# Methylhippuric acid

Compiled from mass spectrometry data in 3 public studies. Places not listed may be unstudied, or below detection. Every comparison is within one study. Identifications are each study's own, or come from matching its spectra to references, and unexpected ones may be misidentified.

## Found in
• urine (Homo sapiens) | 2 studies
• blood plasma (Homo sapiens) | 1 study
• blood serum (Mus musculus) | 1 study

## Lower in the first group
• HCT-116 xenograft (vehicle) vs healthy mice — serum of male mice — 1.9x (n=5)